Vitis vinifera VIT_12s0134g00430 – UspA domain-containing protein

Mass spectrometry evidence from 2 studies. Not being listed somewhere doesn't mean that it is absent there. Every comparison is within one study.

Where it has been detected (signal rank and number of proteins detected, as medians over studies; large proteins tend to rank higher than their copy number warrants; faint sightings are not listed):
berry mesocarp  no. 510 of 1400 (1 study)
berry skin (Vitis vinifera with Vitis berlandieri with Vitis riparia)  no. 540 of 1000 (1 study)
berry skin  no. 620 of 1000 (1 study)
berry skin (Vitis vinifera with Vitis labrusca)  no. 560 of 820 (1 study)

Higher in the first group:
veraison vs pre-veraison — berry mesocarp of Niagara Rosada grapevine — 1.6x (n=3)
post-veraison vs pre-veraison — berry mesocarp of Niagara Rosada grapevine — 1.9x (n=3)